PBANKA_0919800 Bifunctional farnesyl/geranylgeranyl diphosphate synthase, putative in Plasmodium berghei

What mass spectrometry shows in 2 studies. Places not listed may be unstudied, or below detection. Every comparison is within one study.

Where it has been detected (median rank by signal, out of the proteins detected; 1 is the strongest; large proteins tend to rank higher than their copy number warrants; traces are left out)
schizonts — no. 810 of 1800 (1 study)
zygotes — no. 680 of 1200 (1 study)

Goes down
saponin-treated schizonts purified from infected mice, Plasmodium berghei ANKA; gexp15 knockout vs parental wild type: 1.9x (n=4)